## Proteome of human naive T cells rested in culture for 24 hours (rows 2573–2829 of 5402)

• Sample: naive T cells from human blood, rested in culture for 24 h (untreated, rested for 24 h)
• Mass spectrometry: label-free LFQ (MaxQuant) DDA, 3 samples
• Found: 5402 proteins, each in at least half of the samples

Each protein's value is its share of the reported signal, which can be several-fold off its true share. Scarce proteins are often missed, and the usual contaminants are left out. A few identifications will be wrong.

2573. SMAD2, Mothers against decapentaplegic homolog 2 [25 ppm]
2574. RMDN1, Regulator of microtubule dynamics protein 1 [25 ppm]
2575. TBC1D5, TBC1 domain family member 5 [25 ppm]
2576. SPAG7, Sperm-associated antigen 7 [25 ppm]
2577. TMED7, Transmembrane emp24 domain-containing protein 7 [25 ppm]
2578. TTC1, Tetratricopeptide repeat protein 1 [25 ppm]
2579. EFL1, Elongation factor-like GTPase 1 [25 ppm]
2580. M6PR, Cation-dependent mannose-6-phosphate receptor [25 ppm]
2581. SCO1, Protein SCO1 homolog, mitochondrial [25 ppm]
2582. ADPGK, ADP-dependent glucokinase [25 ppm]
2583. CD2BP2, CD2 antigen cytoplasmic tail-binding protein 2 [24 ppm]
2584. BABAM1, BRISC and BRCA1-A complex member 1 [24 ppm]
2585. MAD1L1, Mitotic spindle assembly checkpoint protein MAD1 [24 ppm]
2586. POLR2J/POLR2J2/POLR2J3, DNA-directed RNA polymerase II subunit RPB11-a [24 ppm]
2587. MAP4K2, Mitogen-activated protein kinase kinase kinase kinase 2 [24 ppm]
2588. TASOR, Protein TASOR [24 ppm]
2589. MSRA, Mitochondrial peptide methionine sulfoxide reductase [24 ppm]
2590. PIP4K2C, Phosphatidylinositol 5-phosphate 4-kinase type-2 gamma [24 ppm]
2591. HEATR5B, HEAT repeat-containing protein 5B [24 ppm]
2592. EXOSC6, Exosome complex component MTR3 [24 ppm]
2593. TACO1, Translational activator of cytochrome c oxidase 1 [24 ppm]
2594. PEA15, Astrocytic phosphoprotein PEA-15 [24 ppm]
2595. RRP9, U3 small nucleolar RNA-interacting protein 2 [24 ppm, found in 2 of 3]
2596. MLYCD, Malonyl-CoA decarboxylase, mitochondrial [24 ppm]
2597. NUCB2, Nucleobindin-2 [24 ppm]
2598. TRPV2, Transient receptor potential cation channel subfamily V member 2 [24 ppm]
2599. MRPS27, Small ribosomal subunit protein mS27 [24 ppm]
2600. TFCP2, Alpha-globin transcription factor CP2 [24 ppm]
2601. RMDN2, Regulator of microtubule dynamics protein 2 [24 ppm, found in 2 of 3]
2602. NR2C2, Nuclear receptor subfamily 2 group C member 2 [24 ppm]
2603. CCDC88B, Coiled-coil domain-containing protein 88B [24 ppm]
2604. NUP37, Nucleoporin Nup37 [24 ppm]
2605. C1R, Complement C1r subcomponent [24 ppm, found in 2 of 3]
2606. STAM, Signal transducing adapter molecule 1 [24 ppm]
2607. DYRK1A, Dual specificity tyrosine-phosphorylation-regulated kinase 1A [24 ppm]
2608. ANKHD1, Ankyrin repeat and KH domain-containing protein 1 [24 ppm]
2609. INTS13, Integrator complex subunit 13 [24 ppm]
2610. PAK1IP1, p21-activated protein kinase-interacting protein 1 [24 ppm]
2611. RFC2, Replication factor C subunit 2 [24 ppm]
2612. LIME1, Lck interacting transmembrane adaptor 1 [24 ppm]
2613. TAF4, Transcription initiation factor TFIID subunit 4 [24 ppm]
2614. SSU72, RNA polymerase II subunit A C-terminal domain phosphatase SSU72 [24 ppm]
2615. ENY2, Transcription and mRNA export factor ENY2 [24 ppm]
2616. GRIPAP1, GRIP1-associated protein 1 [24 ppm]
2617. FBXL12, F-box/LRR-repeat protein 12 [24 ppm, found in 2 of 3]
2618. SPATA13, Spermatogenesis-associated protein 13 [24 ppm]
2619. BRK1, Protein BRICK1 [24 ppm]
2620. METTL26, Methyltransferase-like 26 [24 ppm]
2621. CCM2, Cerebral cavernous malformations 2 protein [24 ppm]
2622. PARP14, Protein mono-ADP-ribosyltransferase PARP14 [24 ppm]
2623. TAF6, Transcription initiation factor TFIID subunit 6 [24 ppm]
2624. UNK, RING finger protein unkempt homolog [24 ppm]
2625. ZNF830, Zinc finger protein 830 [24 ppm]
2626. ACSL3, Fatty acid CoA ligase Acsl3 [24 ppm, found in 2 of 3]
2627. CCDC12, Coiled-coil domain-containing protein 12 [24 ppm]
2628. NCBP2, Nuclear cap-binding protein subunit 2 [24 ppm]
2629. PLCL2, Inactive phospholipase C-like protein 2 [24 ppm]
2630. CAMK1D, Calcium/calmodulin-dependent protein kinase type 1D [24 ppm]
2631. NDUFC2/NDUFC2-KCTD14, NADH dehydrogenase [ubiquinone] 1 subunit C2 [24 ppm, found in 2 of 3]
2632. RIOX1, Ribosomal oxygenase 1 [24 ppm]
2633. PCCB, Propionyl-CoA carboxylase beta chain, mitochondrial [24 ppm]
2634. NOP9, Nucleolar protein 9 [23 ppm]
2635. CC2D1B, Coiled-coil and C2 domain-containing protein 1B [23 ppm]
2636. UBL4A, Ubiquitin-like protein 4A [23 ppm]
2637. CASP10, Caspase-10 [23 ppm]
2638. VAMP8, Vesicle-associated membrane protein 8 [23 ppm]
2639. GNPDA2, Glucosamine-6-phosphate deaminase 2 [23 ppm]
2640. SRSF4, Serine/arginine-rich splicing factor 4 [23 ppm]
2641. SHPK, Sedoheptulokinase [23 ppm]
2642. PTCD3, Small ribosomal subunit protein mS39 [23 ppm]
2643. DNAJC17, DnaJ homolog subfamily C member 17 [23 ppm]
2644. CNTRL, Centriolin [23 ppm]
2645. FAM50A, Protein FAM50A [23 ppm]
2646. NDUFA11, NADH dehydrogenase [ubiquinone] 1 alpha subcomplex subunit 11 [23 ppm]
2647. TMED5, Transmembrane emp24 domain-containing protein 5 [23 ppm]
2648. DAXX, Death domain-associated protein 6 [23 ppm]
2649. NOMO1, BOS complex subunit NOMO1 [23 ppm]
2650. WNK1, Serine/threonine-protein kinase WNK1 [23 ppm]
2651. LEO1, RNA polymerase-associated protein LEO1 [23 ppm]
2652. STRIP1, Striatin-interacting protein 1 [23 ppm]
2653. CPPED1, Serine/threonine-protein phosphatase CPPED1 [23 ppm]
2654. UBR5, E3 ubiquitin-protein ligase UBR5 [23 ppm]
2655. RFTN1, Raftlin [23 ppm]
2656. DLGAP4, Disks large-associated protein 4 [23 ppm]
2657. EED, Polycomb protein EED [23 ppm]
2658. UTP4, U3 small nucleolar RNA-associated protein 4 homolog [23 ppm]
2659. SH3GL1, Endophilin-A2 [23 ppm]
2660. NDUFB7, NADH dehydrogenase [ubiquinone] 1 beta subcomplex subunit 7 [23 ppm]
2661. SDR39U1, Epimerase family protein SDR39U1 [23 ppm]
2662. ACTR10, Actin-related protein 10 [23 ppm]
2663. CBR4, 3-oxoacyl-[acyl-carrier-protein] reductase [23 ppm, found in 2 of 3]
2664. TOM1, Target of Myb1 membrane trafficking protein [23 ppm]
2665. DAP, Death-associated protein 1 [23 ppm]
2666. HSPA14, Heat shock 70 kDa protein 14 [23 ppm]
2667. SELENOF, Selenoprotein F [23 ppm]
2668. SDAD1, Protein SDA1 homolog [23 ppm]
2669. GLTP, Glycolipid transfer protein [23 ppm]
2670. AGT, Angiotensinogen [23 ppm, found in 2 of 3]
2671. IGBP1, Immunoglobulin-binding protein 1 [23 ppm]
2672. YKT6, Synaptobrevin homolog YKT6 [23 ppm]
2673. COMMD2, COMM domain-containing protein 2 [23 ppm]
2674. NISCH, Nischarin [23 ppm]
2675. TRIM23, E3 ubiquitin-protein ligase TRIM23 [23 ppm, found in 2 of 3]
2676. REXO2, Oligoribonuclease, mitochondrial [23 ppm]
2677. CNOT3, CCR4-NOT transcription complex subunit 3 [23 ppm]
2678. PUM1, Pumilio homolog 1 [23 ppm]
2679. INTS14, Integrator complex subunit 14 [23 ppm]
2680. LANCL2, LanC-like protein 2 [23 ppm]
2681. CPSF4, Cleavage and polyadenylation specificity factor subunit 4 [22 ppm]
2682. NBAS, NBAS subunit of NRZ tethering complex [22 ppm]
2683. MRPL11, Large ribosomal subunit protein uL11m [22 ppm]
2684. ITPKB, Inositol-trisphosphate 3-kinase B [22 ppm]
2685. DCTN3, Dynactin subunit 3 [22 ppm]
2686. CDC42SE2, CDC42 small effector protein 2 [22 ppm]
2687. PLGRKT, Plasminogen receptor (KT) [22 ppm, found in 2 of 3]
2688. SRPK2, SRSF protein kinase 2 [22 ppm]
2689. MEPCE, 7SK snRNA methylphosphate capping enzyme [22 ppm]
2690. PDLIM5, PDZ and LIM domain protein 5 [22 ppm]
2691. ZNF638, Zinc finger protein 638 [22 ppm, found in 2 of 3]
2692. SMAD4, Mothers against decapentaplegic homolog 4 [22 ppm]
2693. NR3C1, Glucocorticoid receptor [22 ppm]
2694. PRCP, Lysosomal Pro-X carboxypeptidase [22 ppm]
2695. CLPP, ATP-dependent Clp protease proteolytic subunit, mitochondrial [22 ppm]
2696. IGHV3OR16-9, Immunoglobulin heavy variable 3/OR16-9 (non-functional) [22 ppm, found in 2 of 3]
2697. TDP1, Tyrosyl-DNA phosphodiesterase 1 [22 ppm]
2698. SAMSN1, SAM domain-containing protein SAMSN-1 [22 ppm]
2699. NMI, N-myc-interactor [22 ppm]
2700. ETFDH, Electron transfer flavoprotein-ubiquinone oxidoreductase, mitochondrial [22 ppm]
2701. RHOT2, Mitochondrial Rho GTPase 2 [22 ppm]
2702. AFG2A, ATPase family gene 2 protein homolog A [22 ppm]
2703. BIRC6, Dual E2 ubiquitin-conjugating enzyme/E3 ubiquitin-protein ligase BIRC6 [22 ppm]
2704. ZNF143, Zinc finger protein 143 [22 ppm]
2705. PGAM5, Serine/threonine-protein phosphatase PGAM5, mitochondrial [22 ppm]
2706. SCAMP3, Secretory carrier-associated membrane protein 3 [22 ppm]
2707. SHFL, Shiftless antiviral inhibitor of ribosomal frameshifting protein [22 ppm]
2708. AKAP8L, A-kinase anchor protein 8-like [22 ppm]
2709. ARL1, ADP-ribosylation factor-like protein 1 [22 ppm]
2710. ZMAT2, Zinc finger matrin-type protein 2 [22 ppm]
2711. SNAP23, Synaptosomal-associated protein 23 [22 ppm]
2712. S100A10, Protein S100-A10 [22 ppm]
2713. SMPD4 [22 ppm]
2714. AGMAT, Guanidino acid hydrolase, mitochondrial [22 ppm]
2715. PRKAR1B, cAMP-dependent protein kinase type I-beta regulatory subunit [22 ppm]
2716. GLOD4, Glyoxalase domain-containing protein 4 [22 ppm]
2717. TUBGCP2, Gamma-tubulin complex component 2 [22 ppm]
2718. MIER1, Mesoderm induction early response protein 1 [22 ppm]
2719. PLEKHF1, Pleckstrin homology domain-containing family F member 1 [22 ppm]
2720. TRAPPC3, Trafficking protein particle complex subunit 3 [22 ppm]
2721. CCDC90B, Coiled-coil domain-containing protein 90B, mitochondrial [22 ppm]
2722. OXSM, 3-oxoacyl-[acyl-carrier-protein] synthase, mitochondrial [22 ppm]
2723. SP3, Transcription factor Sp3 [22 ppm]
2724. HEXA, Beta-hexosaminidase subunit alpha [22 ppm]
2725. ZNF148, Zinc finger protein 148 [22 ppm]
2726. TIAM1, Rho guanine nucleotide exchange factor TIAM1 [22 ppm]
2727. LIPA, Lysosomal acid lipase/cholesteryl ester hydrolase [22 ppm]
2728. ARHGAP27, Rho GTPase-activating protein 27 [22 ppm]
2729. RUNX3, Runt-related transcription factor 3 [22 ppm]
2730. QNG1, Queuosine 5'-phosphate N-glycosylase/hydrolase [22 ppm]
2731. UBXN7, UBX domain-containing protein 7 [22 ppm]
2732. IGFALS, Insulin-like growth factor-binding protein complex acid labile subunit [22 ppm, found in 2 of 3]
2733. HECTD3, E3 ubiquitin-protein ligase HECTD3 [21 ppm]
2734. LACTB2, Endoribonuclease LACTB2 [21 ppm]
2735. LMO7, LIM domain only protein 7 [21 ppm]
2736. GMPPA, Mannose-1-phosphate guanylyltransferase regulatory subunit alpha [21 ppm]
2737. GPN1, GPN-loop GTPase 1 [21 ppm]
2738. TRAPPC9, Trafficking protein particle complex subunit 9 [21 ppm]
2739. SLC3A2, Amino acid transporter heavy chain SLC3A2 [21 ppm]
2740. CCDC25, Coiled-coil domain-containing protein 25 [21 ppm]
2741. SUPT4H1, Transcription elongation factor SPT4 [21 ppm]
2742. CD7, T-cell antigen CD7 [21 ppm]
2743. PIP4K2B, Phosphatidylinositol 5-phosphate 4-kinase type-2 beta [21 ppm]
2744. DYNC1LI2, Cytoplasmic dynein 1 light intermediate chain 2 [21 ppm]
2745. HTATIP2, Protein HTATIP2 [21 ppm]
2746. SPAG9, C-Jun-amino-terminal kinase-interacting protein 4 [21 ppm]
2747. MRPS22, Small ribosomal subunit protein mS22 [21 ppm]
2748. PLEKHA1, Pleckstrin homology domain-containing family A member 1 [21 ppm]
2749. MRPL50, Large ribosomal subunit protein mL50 [21 ppm]
2750. OAT, Ornithine aminotransferase, mitochondrial [21 ppm]
2751. IGKV3-20, Immunoglobulin kappa variable 3-20 [21 ppm, found in 2 of 3]
2752. RBP4, Retinol-binding protein 4 [21 ppm]
2753. RBPJ, Recombining binding protein suppressor of hairless [21 ppm]
2754. SMS, Spermine synthase [21 ppm]
2755. CD55, Complement decay-accelerating factor [21 ppm]
2756. BCL7C, B-cell CLL/lymphoma 7 protein family member C [21 ppm]
2757. RDH11, Retinol dehydrogenase 11 [21 ppm]
2758. EXOC8, Exocyst complex component 8 [21 ppm]
2759. POR, NADPH--cytochrome P450 reductase [21 ppm]
2760. RRP1, Ribosomal RNA processing protein 1 homolog A [21 ppm]
2761. CTSC, Dipeptidyl peptidase 1 [21 ppm]
2762. NAA16, N-alpha-acetyltransferase 16, NatA auxiliary subunit [21 ppm]
2763. APIP, Methylthioribulose-1-phosphate dehydratase [21 ppm]
2764. PTGES2, Prostaglandin E synthase 2 [21 ppm]
2765. CD53, Leukocyte surface antigen CD53 [21 ppm, found in 2 of 3]
2766. EXOC1, Exocyst complex component 1 [21 ppm]
2767. SUMO3, Small ubiquitin-related modifier 3 [21 ppm, found in 2 of 3]
2768. LAMTOR2, Ragulator complex protein LAMTOR2 [21 ppm]
2769. GLRX5, Glutaredoxin-related protein 5, mitochondrial [21 ppm]
2770. APOL3, Apolipoprotein L3 [21 ppm]
2771. MRPL44, Large ribosomal subunit protein mL44 [21 ppm]
2772. EXOC7, Exocyst complex component 7 [21 ppm]
2773. INTS4, Integrator complex subunit 4 [21 ppm]
2774. ORC3, Origin recognition complex subunit 3 [21 ppm]
2775. SREK1, Splicing regulatory glutamine/lysine-rich protein 1 [21 ppm]
2776. STX4, Syntaxin-4 [21 ppm]
2777. MYO5A, Unconventional myosin-Va [21 ppm, found in 2 of 3]
2778. NOL10, Nucleolar protein 10 [21 ppm]
2779. TRIM65, E3 ubiquitin-protein ligase TRIM65 [21 ppm]
2780. BPGM, Bisphosphoglycerate mutase [21 ppm]
2781. RAB22A, Ras-related protein Rab-22A [21 ppm]
2782. POLR1A, DNA-directed RNA polymerase I subunit RPA1 [21 ppm]
2783. ICAM2, Intercellular adhesion molecule 2 [21 ppm, found in 2 of 3]
2784. ROCK2, Rho-associated protein kinase 2 [21 ppm]
2785. WIPI2, WD repeat domain phosphoinositide-interacting protein 2 [21 ppm]
2786. VPS8, Vacuolar protein sorting-associated protein 8 homolog [21 ppm]
2787. ATP5MF-PTCD1, Pentatricopeptide repeat-containing protein 1, mitochondrial [21 ppm]
2788. KAT6A, Histone acetyltransferase KAT6A [21 ppm]
2789. NUP58, Nucleoporin p58/p45 [20 ppm]
2790. SHMT1, Serine hydroxymethyltransferase, cytosolic [20 ppm]
2791. RTN4, Reticulon-4 [20 ppm]
2792. PRCC, Proline-rich protein PRCC [20 ppm]
2793. UQCR10, Cytochrome b-c1 complex subunit 9 [20 ppm]
2794. CLNS1A, Methylosome subunit pICln [20 ppm]
2795. PAF1, RNA polymerase II-associated factor 1 homolog [20 ppm]
2796. HARS2, Histidine--tRNA ligase, mitochondrial [20 ppm]
2797. SYNRG, Synergin gamma [20 ppm]
2798. IMP3, U3 small nucleolar ribonucleoprotein protein IMP3 [20 ppm]
2799. BPTF, Nucleosome-remodeling factor subunit BPTF [20 ppm]
2800. PPP6R2, Serine/threonine-protein phosphatase 6 regulatory subunit 2 [20 ppm]
2801. WASHC2A, WASH complex subunit 2A [20 ppm]
2802. FNBP4, Formin-binding protein 4 [20 ppm]
2803. RBM28, RNA-binding protein 28 [20 ppm]
2804. FKBP11, Peptidyl-prolyl cis-trans isomerase FKBP11 [20 ppm]
2805. CIAO1, Probable cytosolic iron-sulfur protein assembly protein CIAO1 [20 ppm]
2806. SYF2, Pre-mRNA-splicing factor SYF2 [20 ppm]
2807. PREB, Guanine nucleotide-exchange factor SEC12 [20 ppm]
2808. ACBD3, Golgi resident protein GCP60 [20 ppm]
2809. NUB1, NEDD8 ultimate buster 1 [20 ppm]
2810. LARS2, Leucine--tRNA ligase, mitochondrial [20 ppm]
2811. COPG2, Coatomer subunit gamma-2 [20 ppm]
2812. COMMD1, COMM domain-containing protein 1 [20 ppm]
2813. AP3S1, AP-3 complex subunit sigma-1 [20 ppm]
2814. NOL7, U3 small nucleolar RNA-associated protein NOL7 [20 ppm]
2815. NMRK1, Nicotinamide riboside kinase 1 [20 ppm]
2816. FAF2, FAS-associated factor 2 [20 ppm]
2817. N4BP2L2, NEDD4-binding protein 2-like 2 [20 ppm, found in 2 of 3]
2818. BMI1, Polycomb complex protein BMI-1 [20 ppm]
2819. RBM42, RNA-binding protein 42 [20 ppm]
2820. TRMT6, tRNA (adenine(58)-N(1))-methyltransferase non-catalytic subunit TRM6 [20 ppm]
2821. WDR74, WD repeat-containing protein 74 [20 ppm]
2822. PRUNE1, Exopolyphosphatase PRUNE1 [20 ppm]
2823. MARCKSL1, MARCKS-related protein [20 ppm]
2824. ATG2B, Autophagy-related protein 2 homolog B [20 ppm]
2825. PCCA, Propionyl-CoA carboxylase alpha chain, mitochondrial [20 ppm]
2826. BDH2, Dehydrogenase/reductase SDR family member 6 [20 ppm]
2827. OGFOD1, Prolyl 3-hydroxylase OGFOD1 [20 ppm]
2828. SP110, Sp110 nuclear body protein [20 ppm]
2829. MTM1, Myotubularin [20 ppm]